**PG 16:1_18:2**

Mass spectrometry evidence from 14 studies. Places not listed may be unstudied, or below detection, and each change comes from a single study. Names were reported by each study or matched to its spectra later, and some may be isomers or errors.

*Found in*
left ventricle (Homo sapiens)	2 studies
liver (Mus musculus)	2 studies
aerial parts (Arabidopsis thaliana)	1 study
shoot (Arabidopsis thaliana)	1 study
head (Drosophila melanogaster)	1 study
A549 cells (Homo sapiens)	1 study
A549 cells (Homo sapiens with Rickettsia parkeri)	1 study
MIA PaCa-2 cells (Homo sapiens)	1 study
brown adipose tissue (Mus musculus)	1 study
skeletal muscle (Mus musculus)	1 study
liver tumor (Mus musculus)	1 study
cultured cells (Mycoplasma mycoides)	1 study
spleen (Myotis lucifugus)	1 study
spleen (Myotis lucifugus with Pseudogymnoascus destructans)	1 study
white adipose tissue (Myotis lucifugus)	1 study
aerial parts (Oryza sativa)	1 study
aerial parts (Solanum melongena)	1 study

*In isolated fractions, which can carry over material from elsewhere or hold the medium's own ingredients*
heart, mitochondria (Mus musculus)	1 study
skeletal muscle, mitochondria (Mus musculus)	1 study

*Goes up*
human HCT 116 colon carcinoma cells; outer layer of 3D spheroid vs 2D monolayer: 7.3× (n=4)